== Drosophila melanogaster Tubulin gamma-2 chain (gammaTub37C) [P42271] ==

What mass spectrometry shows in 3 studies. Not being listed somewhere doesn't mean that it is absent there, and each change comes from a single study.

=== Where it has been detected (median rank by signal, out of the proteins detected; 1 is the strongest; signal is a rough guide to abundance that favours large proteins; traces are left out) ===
  preblastoderm embryo extract | #430 of 2500 (1 study)
  whole body | #1600 of 3100 (1 study)

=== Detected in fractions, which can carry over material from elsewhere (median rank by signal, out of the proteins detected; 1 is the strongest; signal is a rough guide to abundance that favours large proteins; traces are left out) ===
  embryo, nucleus | #220 of 3600 (1 study)